## JEQ12_016907 – Glucosamine-6-phosphate isomerase, Ovis aries

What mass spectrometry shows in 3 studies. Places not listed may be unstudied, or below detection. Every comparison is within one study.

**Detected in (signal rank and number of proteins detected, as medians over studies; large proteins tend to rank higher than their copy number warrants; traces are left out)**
• liver [#1000 of 4800 (1 study)]
• lymphatic muscle cells [#510 of 770 (1 study)]

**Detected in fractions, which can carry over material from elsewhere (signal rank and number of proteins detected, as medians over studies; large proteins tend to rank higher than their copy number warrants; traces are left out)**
• amniotic epithelial cells, microvesicle-depleted culture medium [#420 of 2100 (1 study)]